# Bos taurus NLRP2 (Uncharacterized protein)

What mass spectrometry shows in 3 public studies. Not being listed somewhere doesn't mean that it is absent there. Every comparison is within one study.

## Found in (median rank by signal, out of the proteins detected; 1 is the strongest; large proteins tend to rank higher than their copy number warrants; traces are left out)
8-12 cell embryo  rank 140 of 1600 (1 study)
embryo  rank 220 of 1700 (1 study)
4-6 cell embryo  rank 230 of 1600 (1 study)
oocytes  rank 140 of 560 (1 study)
blastocyst  rank 350 of 2000 (1 study)